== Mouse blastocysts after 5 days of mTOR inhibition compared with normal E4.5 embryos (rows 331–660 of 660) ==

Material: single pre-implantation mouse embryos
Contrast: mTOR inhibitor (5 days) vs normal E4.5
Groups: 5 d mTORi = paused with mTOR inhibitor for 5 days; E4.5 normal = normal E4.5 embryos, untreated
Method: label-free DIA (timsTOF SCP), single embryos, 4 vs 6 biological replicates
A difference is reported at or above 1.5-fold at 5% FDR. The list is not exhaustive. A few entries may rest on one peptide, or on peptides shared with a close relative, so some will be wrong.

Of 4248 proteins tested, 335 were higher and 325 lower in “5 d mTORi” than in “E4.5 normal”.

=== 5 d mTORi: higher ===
gene name	protein name	fold	replicates agreeing	q
Nemp1	Nuclear envelope integral membrane protein 1	2-fold	4/4	0.009
Nt5c	5'(3')-deoxyribonucleotidase, cytosolic type	2-fold	4/4	0.02
Trip6	Thyroid receptor-interacting protein 6	2-fold	4/4	0.009
Arpc1a	Actin-related protein 2/3 complex subunit 1A	2-fold	4/4	0.003
Auh	Methylglutaconyl-CoA hydratase, mitochondrial	2-fold	4/4	0.004
Atp6v0a4	V-type proton ATPase 116 kDa subunit a 4	2-fold	4/4	0.01
Agl	Glycogen debranching enzyme	1.9-fold	4/4	0.009
Nid2	Nidogen-2	1.9-fold	4/4	0.02
Arpc1b	Actin-related protein 2/3 complex subunit 1B	1.9-fold	4/4	0.001
Cast	Calpastatin	1.9-fold	4/4	0.002
Etfdh	Electron transfer flavoprotein-ubiquinone oxidoreductase, mitochondrial	1.9-fold	4/4	0.008
Maff	Transcription factor MafF	1.9-fold	4/4	0.05
Ndufv2	NADH dehydrogenase [ubiquinone] flavoprotein 2, mitochondrial	1.9-fold	4/4	0.02
Ahnak	AHNAK nucleoprotein	1.9-fold	4/4	0.009
Tacc2	Transforming acidic coiled-coil-containing protein 2	1.9-fold	4/4	0.01
Rhog	Rho-related GTP-binding protein RhoG	1.9-fold	4/4	0.02
Capg	Macrophage-capping protein	1.9-fold	4/4	0.04
Rbm12b2	RNA-binding protein 12B-B	1.9-fold	4/4	0.03
Ncstn	Nicastrin	1.9-fold	3/3	0.005
Rbbp9	Serine hydrolase RBBP9	1.9-fold	4/4	0.03
Rpl37a	Large ribosomal subunit protein eL43	1.9-fold	4/4	0.02
Nae1	NEDD8-activating enzyme E1 regulatory subunit	1.9-fold	2/2	0.05
Tinagl1	Tubulointerstitial nephritis antigen-like	1.9-fold	4/4	0.007
Mms19	MMS19 nucleotide excision repair protein homolog	1.9-fold	3/3	0.05
Ppp1r9b	Neurabin-2	1.9-fold	4/4	0.007
Plp2	Proteolipid protein 2	1.9-fold	4/4	0.009
Vac14	Protein VAC14 homolog	1.9-fold	4/4	0.005
Pdlim1	PDZ and LIM domain protein 1	1.9-fold	4/4	0.001
Rabep1	Rab GTPase-binding effector protein 1	1.9-fold	4/4	0.005
Pnpo	Pyridoxine-5'-phosphate oxidase	1.9-fold	4/4	0.003
Nlrx1	NLR family member X1	1.9-fold	4/4	0.02
Spint2	Kunitz-type protease inhibitor 2	1.9-fold	4/4	0.02
Arl1	ADP-ribosylation factor-like protein 1	1.8-fold	4/4	0.03
Tmsb10	Thymosin beta-10	1.8-fold	4/4	0.007
Igf2r	Cation-independent mannose-6-phosphate receptor	1.8-fold	4/4	0.05
Lta4h	Leukotriene A-4 hydrolase	1.8-fold	4/4	0.04
Ap1g1	AP-1 complex subunit gamma-1	1.8-fold	4/4	0.01
Mef2d	Myocyte-specific enhancer factor 2D	1.8-fold	4/4	0.009
Fam169a	Soluble lamin-associated protein of 75 kDa	1.8-fold	4/4	0.03
Txndc17	Thioredoxin domain-containing protein 17	1.8-fold	4/4	0.0004
Atp6v1d	V-type proton ATPase subunit D	1.8-fold	4/4	0.007
Acox3	Peroxisomal acyl-coenzyme A oxidase 3	1.8-fold	4/4	0.02
Wipi2	WD repeat domain phosphoinositide-interacting protein 2	1.8-fold	4/4	0.002
Cyfip1	Cytoplasmic FMR1-interacting protein 1	1.8-fold	4/4	0.02
Cltc	Clathrin heavy chain 1	1.8-fold	4/4	0.0008
Sgsh	Heparan N-sulfatase	1.8-fold	4/4	0.03
Actbl2	Beta-actin-like protein 2	1.8-fold	4/4	0.004
Sfxn1	Sideroflexin-1	1.8-fold	4/4	0.02
Rpia	Ribose-5-phosphate isomerase	1.8-fold	4/4	0.005
Ubxn6	UBX domain-containing protein 6	1.8-fold	4/4	0.02
Ckap4	Cytoskeleton-associated protein 4	1.8-fold	4/4	0.009
Flot1	Flotillin-1	1.8-fold	4/4	0.01
Carm1	Histone-arginine methyltransferase CARM1	1.8-fold	4/4	0.02
Acadm	Medium-chain specific acyl-CoA dehydrogenase, mitochondrial	1.8-fold	4/4	0.003
Myo18a	Unconventional myosin-XVIIIa	1.8-fold	4/4	0.01
Lgals3	Galectin-3	1.8-fold	4/4	0.001
Adh5	Alcohol dehydrogenase class-3	1.8-fold	4/4	0.005
Flot2	Flotillin-2	1.8-fold	4/4	0.003
Bin1	Myc box-dependent-interacting protein 1	1.8-fold	4/4	0.05
Nudt14	Uridine diphosphate glucose pyrophosphatase NUDT14	1.8-fold	4/4	0.03
Slk	STE20-like serine/threonine-protein kinase	1.8-fold	4/4	0.002
Msn	Moesin	1.8-fold	4/4	0.003
Lmna	Prelamin-A/C	1.8-fold	4/4	0.04
Nipsnap3b	Protein NipSnap homolog 3B	1.8-fold	4/4	0.004
Scly	Selenocysteine lyase	1.8-fold	4/4	0.004
Tax1bp3	Tax1-binding protein 3	1.8-fold	4/4	0.002
Aldh1l1	Cytosolic 10-formyltetrahydrofolate dehydrogenase	1.8-fold	4/4	0.02
H1-0	Histone H1.0	1.8-fold	4/4	0.002
Ndufa4	Cytochrome c oxidase subunit NDUFA4	1.8-fold	4/4	0.05
Myo5b	Unconventional myosin-Vb	1.8-fold	4/4	0.02
Commd3	COMM domain-containing protein 3	1.8-fold	4/4	0.006
Vill	Villin-like protein	1.8-fold	4/4	0.02
Prdm2	PR domain zinc finger protein 2	1.8-fold	4/4	0.03
Glmp	Glycosylated lysosomal membrane protein	1.7-fold	4/4	0.03
Arhgap9	ArhGAP9	1.7-fold	4/4	0.03
Slc6a8	Sodium- and chloride-dependent creatine transporter 1	1.7-fold	4/4	0.01
Tbk1	Serine/threonine-protein kinase TBK1	1.7-fold	4/4	0.04
Anxa4	Annexin A4	1.7-fold	4/4	0.04
Cdc23	Cell division cycle protein 23 homolog	1.7-fold	4/4	0.02
Slc25a3	Solute carrier family 25 member 3	1.7-fold	4/4	0.009
Tmem201	Transmembrane protein 201	1.7-fold	4/4	0.02
Preb	Guanine nucleotide-exchange factor SEC12	1.7-fold	4/4	0.02
Arpin	Arpin	1.7-fold	4/4	0.02
Prps1	Ribose-phosphate pyrophosphokinase 1	1.7-fold	4/4	0.004
Plxnb2	Plexin-B2	1.7-fold	4/4	0.03
Ccdc22	Coiled-coil domain-containing protein 22	1.7-fold	4/4	0.002
Gsn	Gelsolin	1.7-fold	4/4	0.05
Ahcyl2	Putative adenosylhomocysteinase 3	1.7-fold	4/4	0.03
Psmd3	26S proteasome non-ATPase regulatory subunit 3	1.7-fold	4/4	0.01
Krt18	Keratin, type I cytoskeletal 18	1.7-fold	4/4	0.0006
Dera	Deoxyribose-phosphate aldolase	1.7-fold	4/4	0.008
Ppp1r13l	RelA-associated inhibitor	1.7-fold	4/4	0.004
Nagk	N-acetyl-D-glucosamine kinase	1.7-fold	4/4	0.03
Cpeb2	Cytoplasmic polyadenylation element-binding protein 2	1.7-fold	4/4	0.04
Abat	4-aminobutyrate aminotransferase, mitochondrial	1.7-fold	4/4	0.01
Alpl	Alkaline phosphatase, tissue-nonspecific isozyme	1.7-fold	4/4	0.04
Prmt1	Protein arginine N-methyltransferase 1	1.7-fold	4/4	0.04
Atp6ap2	Renin receptor	1.7-fold	4/4	0.01
Hcls1	Hematopoietic lineage cell-specific protein	1.7-fold	4/4	0.02
Slc25a4	ADP/ATP translocase 1	1.7-fold	4/4	0.02
Rhox5	Homeobox protein Rhox5	1.7-fold	4/4	0.01
Ndufb4	NADH dehydrogenase [ubiquinone] 1 beta subcomplex subunit 4	1.7-fold	4/4	0.02
Scamp4	Secretory carrier-associated membrane protein 4	1.7-fold	4/4	0.01
Atp6v1h	V-type proton ATPase subunit H	1.7-fold	4/4	0.003
Pbdc1	Protein PBDC1	1.7-fold	4/4	0.003
Rab8b	Ras-related protein Rab-8B	1.7-fold	3/3	0.03
Chmp2b	Charged multivesicular body protein 2b	1.7-fold	4/4	0.002
Myo1c	Unconventional myosin-Ic	1.7-fold	4/4	0.03
Qtrt1	Queuine tRNA-ribosyltransferase catalytic subunit 1	1.7-fold	4/4	0.01
Bcap31	B-cell receptor-associated protein 31	1.7-fold	4/4	0.04
Synj2bp	Synaptojanin-2-binding protein	1.7-fold	4/4	0.02
Bpnt1	3'(2'),5'-bisphosphate nucleotidase 1	1.7-fold	4/4	0.01
Ap1m1	AP-1 complex subunit mu-1	1.7-fold	4/4	0.01
Dpm1	Dolichol-phosphate mannosyltransferase subunit 1	1.7-fold	4/4	0.009
Krt7	Keratin, type II cytoskeletal 7	1.7-fold	4/4	0.004
Chd7	Chromodomain-helicase-DNA-binding protein 7	1.7-fold	3/3	0.01
Mdh1	Malate dehydrogenase, cytoplasmic	1.7-fold	4/4	0.004
Slc25a13	Electrogenic aspartate/glutamate antiporter SLC25A13, mitochondrial	1.7-fold	4/4	0.04
Wnk2	Serine/threonine-protein kinase WNK2	1.7-fold	4/4	0.006
Rps6kb1	Ribosomal protein S6 kinase beta-1	1.7-fold	4/4	0.03
Itsn2	Intersectin-2	1.7-fold	4/4	0.009
Gnas	Guanine nucleotide-binding protein G(s) subunit alpha isoforms XLas	1.7-fold	4/4	0.02
Atox1	Copper transport protein ATOX1	1.7-fold	4/4	0.01
Fam3c	Protein FAM3C	1.7-fold	4/4	0.01
Nit2	Omega-amidase NIT2	1.7-fold	4/4	0.008
Nup85	Nuclear pore complex protein Nup85	1.7-fold	4/4	0.01
Rab11fip1	Rab11 family-interacting protein 1	1.6-fold	4/4	0.007
Tmco1	Calcium load-activated calcium channel	1.6-fold	4/4	0.01
Arfgap1	ADP-ribosylation factor GTPase-activating protein 1	1.6-fold	4/4	0.003
Dctn4	Dynactin subunit 4	1.6-fold	4/4	0.02
Uros	Uroporphyrinogen-III synthase	1.6-fold	4/4	0.04
Vps26b	Vacuolar protein sorting-associated protein 26B	1.6-fold	4/4	0.04
Mtch2	Mitochondrial carrier homolog 2	1.6-fold	4/4	0.009
Nop56	Nucleolar protein 56	1.6-fold	4/4	0.004
Dhrs11	Dehydrogenase/reductase SDR family member 11	1.6-fold	4/4	0.05
Mpst	3-mercaptopyruvate sulfurtransferase	1.6-fold	4/4	0.008
Galt	Galactose-1-phosphate uridylyltransferase	1.6-fold	4/4	0.008
Pex5	Peroxisomal targeting signal 1 receptor	1.6-fold	4/4	0.01
Vps11	Vacuolar protein sorting-associated protein 11 homolog	1.6-fold	4/4	0.02
Actn1	Alpha-actinin-1	1.6-fold	4/4	0.003
Asph	Aspartyl/asparaginyl beta-hydroxylase	1.6-fold	4/4	0.05
Rab18	Ras-related protein Rab-18	1.6-fold	4/4	0.005
Txnrd2	Thioredoxin reductase 2, mitochondrial	1.6-fold	4/4	0.04
Rab9a	Ras-related protein Rab-9A	1.6-fold	4/4	0.01
Ptpn23	Tyrosine-protein phosphatase non-receptor type 23	1.6-fold	4/4	0.007
Niban2	Protein Niban 2	1.6-fold	4/4	0.05
Dguok	Deoxyguanosine kinase, mitochondrial	1.6-fold	4/4	0.04
Gmppa	Mannose-1-phosphate guanylyltransferase regulatory subunit alpha	1.6-fold	4/4	0.01
Gphn	Gephyrin	1.6-fold	4/4	0.01
Krt8	Keratin, type II cytoskeletal 8	1.6-fold	4/4	0.002
Tpm2	Tropomyosin beta chain	1.6-fold	2/2	0.04
Arhgap12	Rho GTPase-activating protein 12	1.6-fold	4/4	0.04
Blvrb	Flavin reductase (NADPH)	1.6-fold	4/4	0.04
Lmnb2	Lamin-B2	1.6-fold	4/4	0.05
Tns1	Tensin-1	1.6-fold	4/4	0.03
Ddah2	Putative hydrolase DDAH2	1.6-fold	4/4	0.01
Stk26/Stk25	Serine/threonine-protein kinase 26	1.6-fold	4/4	0.05
Atp6v1g1	V-type proton ATPase subunit G 1	1.6-fold	4/4	0.004
Tst	Thiosulfate sulfurtransferase	1.6-fold	4/4	0.04
Aldh16a1	Aldehyde dehydrogenase family 16 member A1	1.6-fold	4/4	0.009
Epb41l2	Band 4.1-like protein 2	1.6-fold	4/4	0.04
Pip4k2c	Phosphatidylinositol 5-phosphate 4-kinase type-2 gamma	1.6-fold	4/4	0.02
Plod3	Multifunctional procollagen lysine hydroxylase and glycosyltransferase LH3	1.6-fold	4/4	0.02
Cox6b1	Cytochrome c oxidase subunit 6B1	1.6-fold	4/4	0.02
Cttn	Src substrate cortactin	1.6-fold	4/4	0.006
Ndufs4	NADH dehydrogenase [ubiquinone] iron-sulfur protein 4, mitochondrial	1.6-fold	4/4	0.05
Commd2	COMM domain-containing protein 2	1.6-fold	4/4	0.008
Idh1	Isocitrate dehydrogenase [NADP] cytoplasmic	1.6-fold	4/4	0.009
Eno1	Alpha-enolase	1.5-fold	4/4	0.004
Ddost	Dolichyl-diphosphooligosaccharide--protein glycosyltransferase 48 kDa subunit	1.5-fold	4/4	0.02
Rab3il1	Guanine nucleotide exchange factor for Rab-3A	1.5-fold	4/4	0.05
Ywhae	14-3-3 protein epsilon	1.5-fold	4/4	0.005
Lima1	LIM domain and actin-binding protein 1	1.5-fold	4/4	0.005
Pccb	Propionyl-CoA carboxylase beta chain, mitochondrial	1.5-fold	4/4	0.01
Col4a2	Collagen alpha-2(IV) chain	1.5-fold	4/4	0.04
Fam114a2	Protein FAM114A2	1.5-fold	4/4	0.03
Tmpo	Lamina-associated polypeptide 2, isoforms beta/delta/epsilon/gamma	1.5-fold	4/4	0.005
Sirt2	NAD-dependent protein deacetylase sirtuin-2	1.5-fold	4/4	0.008
Prkaa1	5'-AMP-activated protein kinase catalytic subunit alpha-1	1.5-fold	4/4	0.02
Nucks1	Nuclear ubiquitous casein and cyclin-dependent kinase substrate 1	1.5-fold	4/4	0.006
Tubgcp2	Gamma-tubulin complex component 2	1.5-fold	4/4	0.04
Npepps	Puromycin-sensitive aminopeptidase	1.5-fold	4/4	0.01
Arpc4	Actin-related protein 2/3 complex subunit 4	1.5-fold	4/4	0.01
Aldh3b2	Aldehyde dehydrogenase family 3 member B2	1.5-fold	3/3	0.04
Ugp2	UTP--glucose-1-phosphate uridylyltransferase	1.5-fold	4/4	0.02
Eif4a3	Eukaryotic initiation factor 4A-III	1.5-fold	4/4	0.004
Sh3glb2	Endophilin-B2	1.5-fold	4/4	0.01
Ccdc93	Coiled-coil domain-containing protein 93	1.5-fold	4/4	0.04

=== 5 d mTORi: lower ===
symbol	name	fold	replicates agreeing	q
Bub3	Mitotic checkpoint protein BUB3	1.9-fold	4/4	0.003
Dmgdh	Dimethylglycine dehydrogenase, mitochondrial	1.9-fold	4/4	0.01
Hmgn5	High mobility group nucleosome-binding domain-containing protein 5	1.8-fold	4/4	0.03
Trap1	Heat shock protein 75 kDa, mitochondrial	1.8-fold	4/4	0.002
Rexo2	Oligoribonuclease, mitochondrial	1.8-fold	3/3	0.006
Prmt7	Protein arginine N-methyltransferase 7	1.8-fold	4/4	0.03
Bud31	Protein BUD31 homolog	1.8-fold	4/4	0.01
Usp9x	Ubiquitin carboxyl-terminal hydrolase 9X	1.8-fold	4/4	0.01
Ugdh	UDP-glucose 6-dehydrogenase	1.8-fold	4/4	0.01
Eif3f	Eukaryotic translation initiation factor 3 subunit F	1.8-fold	4/4	0.02
Pcbp1	Poly(rC)-binding protein 1	1.8-fold	4/4	0.002
Ears2	Nondiscriminating glutamyl-tRNA synthetase EARS2, mitochondrial	1.8-fold	4/4	0.05
Slc7a5	Large neutral amino acids transporter small subunit 1	1.8-fold	4/4	0.03
Ctps1	CTP synthase 1	1.8-fold	4/4	0.008
Tars1	Threonine--tRNA ligase 1, cytoplasmic	1.8-fold	4/4	0.003
Zc3hav1	Zinc finger CCCH-type antiviral protein 1	1.8-fold	4/4	0.004
Cisd1	CDGSH iron-sulfur domain-containing protein 1	1.8-fold	4/4	0.01
Wars1	Tryptophan--tRNA ligase, cytoplasmic	1.8-fold	4/4	0.006
Pola2	DNA polymerase alpha subunit B	1.8-fold	4/4	0.008
Rpa1	Replication protein A 70 kDa DNA-binding subunit	1.8-fold	4/4	0.006
Prmt6	Protein arginine N-methyltransferase 6	1.8-fold	4/4	0.002
G6pdx	Glucose-6-phosphate 1-dehydrogenase X	1.8-fold	4/4	0.001
Edc3	Enhancer of mRNA-decapping protein 3	1.8-fold	4/4	0.03
Rsl24d1	Probable ribosome biogenesis protein RLP24	1.8-fold	4/4	0.009
Abcf2	ATP-binding cassette sub-family F member 2	1.8-fold	4/4	0.008
Eif5a	Eukaryotic translation initiation factor 5A-1	1.8-fold	4/4	0.002
Acp5	Tartrate-resistant acid phosphatase type 5	1.8-fold	4/4	0.02
Rrm2	Ribonucleoside-diphosphate reductase subunit M2	1.8-fold	3/3	0.01
Mettl16	RNA N(6)-adenosine-methyltransferase METTL16	1.8-fold	4/4	0.009
Tle4	Transducin-like enhancer protein 4	1.8-fold	3/3	0.02
Rfc4	Replication factor C subunit 4	1.8-fold	4/4	0.05
Cnn3	Calponin-3	1.8-fold	4/4	0.0009
Rpl23	Large ribosomal subunit protein uL14	1.8-fold	4/4	0.02
Mvd	Diphosphomevalonate decarboxylase	1.8-fold	4/4	0.02
Uba2	SUMO-activating enzyme subunit 2	1.7-fold	4/4	0.001
Mga	MAX gene-associated protein	1.7-fold	2/2	0.04
Sugt1	Protein SGT1 homolog	1.7-fold	4/4	0.02
Strap	Serine-threonine kinase receptor-associated protein	1.7-fold	4/4	0.001
Hspa9	Stress-70 protein, mitochondrial	1.7-fold	4/4	0.0008
Bod1l	Biorientation of chromosomes in cell division protein 1-like 1	1.7-fold	4/4	0.02
Lrpprc	Leucine-rich PPR motif-containing protein, mitochondrial	1.7-fold	4/4	0.004
Hsp90aa1	Heat shock protein HSP 90-alpha	1.7-fold	4/4	0.0008
Ubap2	Ubiquitin-associated protein 2	1.7-fold	4/4	0.004
Satb1	DNA-binding protein SATB1	1.7-fold	4/4	0.004
Med20	Mediator of RNA polymerase II transcription subunit 20	1.7-fold	3/3	0.03
Rhoa	Transforming protein RhoA	1.7-fold	4/4	0.008
Adpgk	ADP-dependent glucokinase	1.7-fold	4/4	0.009
Vnn1	Pantetheinase	1.7-fold	4/4	0.04
Hspa14	Heat shock 70 kDa protein 14	1.7-fold	4/4	0.01
Cfl2	Cofilin-2	1.7-fold	4/4	0.003
Eef1b	Elongation factor 1-beta	1.7-fold	4/4	0.007
Tubb5	Tubulin beta-5 chain	1.7-fold	4/4	0.0008
Pecr	Peroxisomal trans-2-enoyl-CoA reductase	1.7-fold	4/4	0.04
Tomm22	Mitochondrial import receptor subunit TOM22 homolog	1.7-fold	4/4	0.01
Mesd	LRP chaperone MESD	1.7-fold	4/4	0.02
Eif4a1	Eukaryotic initiation factor 4A-I	1.7-fold	4/4	0.0009
Rif1	Telomere-associated protein RIF1	1.7-fold	4/4	0.002
Impdh2	Inosine-5'-monophosphate dehydrogenase 2	1.7-fold	4/4	0.009
Lrrc40	Leucine-rich repeat-containing protein 40	1.7-fold	4/4	0.008
Anp32a	Acidic leucine-rich nuclear phosphoprotein 32 family member A	1.7-fold	4/4	0.02
Gfm1	Elongation factor G, mitochondrial	1.7-fold	4/4	0.02
Mat2a	S-adenosylmethionine synthase isoform type-2	1.7-fold	4/4	0.0009
Gsk3b	Glycogen synthase kinase-3 beta	1.7-fold	4/4	0.04
Pin1	Peptidyl-prolyl cis-trans isomerase NIMA-interacting 1	1.7-fold	4/4	0.006
Mif	Macrophage migration inhibitory factor	1.7-fold	4/4	0.01
Eif4g2	Eukaryotic translation initiation factor 4 gamma 2	1.7-fold	4/4	0.008
Rcc2	Protein RCC2	1.7-fold	4/4	0.005
Sae1	SUMO-activating enzyme subunit 1	1.7-fold	4/4	0.002
Irf2bpl	Probable E3 ubiquitin-protein ligase IRF2BPL	1.7-fold	4/4	0.01
Nudt5	ADP-sugar pyrophosphatase	1.7-fold	4/4	0.005
Eif3k	Eukaryotic translation initiation factor 3 subunit K	1.7-fold	4/4	0.0008
Cul1	Cullin-1	1.7-fold	4/4	0.02
Chtop	Chromatin target of PRMT1 protein	1.7-fold	4/4	0.04
Cops5	COP9 signalosome complex subunit 5	1.6-fold	3/3	0.03
Rpa2	Replication protein A 32 kDa subunit	1.6-fold	4/4	0.03
Nom1	Nucleolar MIF4G domain-containing protein 1	1.6-fold	4/4	0.04
Dstn	Destrin	1.6-fold	4/4	0.008
Psme3	Proteasome activator complex subunit 3	1.6-fold	4/4	0.0009
Ociad1	OCIA domain-containing protein 1	1.6-fold	4/4	0.03
Psma3	Proteasome subunit alpha type-3	1.6-fold	4/4	0.02
Dap3	Small ribosomal subunit protein mS29	1.6-fold	4/4	0.02
Satb2	DNA-binding protein SATB2	1.6-fold	4/4	0.03
Rpl36	Large ribosomal subunit protein eL36	1.6-fold	4/4	0.005
Ddx19a	ATP-dependent RNA helicase DDX19A	1.6-fold	4/4	0.01
Aldh7a1	Alpha-aminoadipic semialdehyde dehydrogenase	1.6-fold	4/4	0.008
Hax1	HCLS1-associated protein X-1	1.6-fold	4/4	0.04
Dcakd	Dephospho-CoA kinase domain-containing protein	1.6-fold	4/4	0.02
Ppp1ca	Serine/threonine-protein phosphatase PP1-alpha catalytic subunit	1.6-fold	4/4	0.02
Polr2e	DNA-directed RNA polymerases I, II, and III subunit RPABC1	1.6-fold	4/4	0.04
Nsun2	RNA cytosine C(5)-methyltransferase NSUN2	1.6-fold	4/4	0.006
Map3k19	Mitogen-activated protein kinase kinase kinase 19	1.6-fold	4/4	0.008
Rfc2	Replication factor C subunit 2	1.6-fold	4/4	0.04
Stip1	Stress-induced-phosphoprotein 1	1.6-fold	4/4	0.0009
Prdx1	Peroxiredoxin-1	1.6-fold	4/4	0.006
Csde1	Cold shock domain-containing protein E1	1.6-fold	4/4	0.01
Ppp1cc	Serine/threonine-protein phosphatase PP1-gamma catalytic subunit	1.6-fold	4/4	0.05
Pnp	Purine nucleoside phosphorylase	1.6-fold	4/4	0.03
Hmox1	Heme oxygenase 1	1.6-fold	4/4	0.05
Acat1	Acetyl-CoA acetyltransferase, mitochondrial	1.6-fold	4/4	0.002
Mcmbp	Mini-chromosome maintenance complex-binding protein	1.6-fold	4/4	0.02
Gnb1/Gnb2	Guanine nucleotide-binding protein G(I)/G(S)/G(T) subunit beta-1	1.6-fold	4/4	0.002
Pdp2	[Pyruvate dehydrogenase [acetyl-transferring]]-phosphatase 2, mitochondrial	1.6-fold	4/4	0.04
Umps	Uridine 5'-monophosphate synthase	1.6-fold	4/4	0.01
Ddx6	Probable ATP-dependent RNA helicase DDX6	1.6-fold	4/4	0.03
Qki	KH domain-containing RNA-binding protein QKI	1.6-fold	4/4	0.01
Ehd4	EH domain-containing protein 4	1.6-fold	4/4	0.02
Mrpl38	Large ribosomal subunit protein mL38	1.6-fold	3/3	0.05
Fabp5	Fatty acid-binding protein 5	1.6-fold	4/4	0.04
Heatr3	HEAT repeat-containing protein 3	1.6-fold	4/4	0.008
Cacybp	Calcyclin-binding protein	1.6-fold	4/4	0.01
Gins3	DNA replication complex GINS protein PSF3	1.6-fold	4/4	0.03
Cyb5b	Cytochrome b5 type B	1.6-fold	4/4	0.02
Tmem11	Transmembrane protein 11, mitochondrial	1.6-fold	4/4	0.01
Akr1b1	Aldo-keto reductase family 1 member B1	1.6-fold	4/4	0.02
Ogdh	2-oxoglutarate dehydrogenase complex component E1	1.6-fold	4/4	0.01
Cggbp1	CGG triplet repeat-binding protein 1	1.6-fold	3/3	0.03
Pck2	Phosphoenolpyruvate carboxykinase [GTP], mitochondrial	1.6-fold	4/4	0.02
Dtymk	Thymidylate kinase	1.5-fold	4/4	0.01
Acadvl	Very long-chain specific acyl-CoA dehydrogenase, mitochondrial	1.5-fold	4/4	0.01
Lsm2	U6 snRNA-associated Sm-like protein LSm2	1.5-fold	4/4	0.005
Eef1a1	Elongation factor 1-alpha 1	1.5-fold	4/4	0.005
Pold2	DNA polymerase delta subunit 2	1.5-fold	4/4	0.03
Gnl2	Nucleolar GTP-binding protein 2	1.5-fold	4/4	0.03
Pdhb	Pyruvate dehydrogenase E1 component subunit beta, mitochondrial	1.5-fold	4/4	0.007
Ccdc124	Coiled-coil domain-containing protein 124	1.5-fold	4/4	0.02
Nadk2	NAD kinase 2, mitochondrial	1.5-fold	4/4	0.01
Asf1a/Asf1b	Histone chaperone ASF1A	1.5-fold	4/4	0.02
Eif2b1	Translation initiation factor eIF2B subunit alpha	1.5-fold	4/4	0.05
Pmpcb	Mitochondrial-processing peptidase subunit beta	1.5-fold	4/4	0.007
Metap2	Methionine aminopeptidase 2	1.5-fold	4/4	0.01
Mthfd1l	Monofunctional C1-tetrahydrofolate synthase, mitochondrial	1.5-fold	4/4	0.02
Emc8	ER membrane protein complex subunit 8	1.5-fold	4/4	0.01
Cs	Citrate synthase, mitochondrial	1.5-fold	4/4	0.003
Bend3	BEN domain-containing protein 3	1.5-fold	4/4	0.03
Atxn2l	Ataxin-2-like protein	1.5-fold	4/4	0.006
Grwd1	Glutamate-rich WD repeat-containing protein 1	1.5-fold	4/4	0.02
Chordc1	Cysteine and histidine-rich domain-containing protein 1	1.5-fold	4/4	0.02
Hmox2	Heme oxygenase 2	1.5-fold	4/4	0.05
Nploc4	Nuclear protein localization protein 4 homolog	1.5-fold	4/4	0.05
Pdha1	Pyruvate dehydrogenase E1 component subunit alpha, somatic form, mitochondrial	1.5-fold	4/4	0.02
Nasp	Nuclear autoantigenic sperm protein	1.5-fold	4/4	0.008
Mta3	Metastasis-associated protein MTA3	1.5-fold	4/4	0.04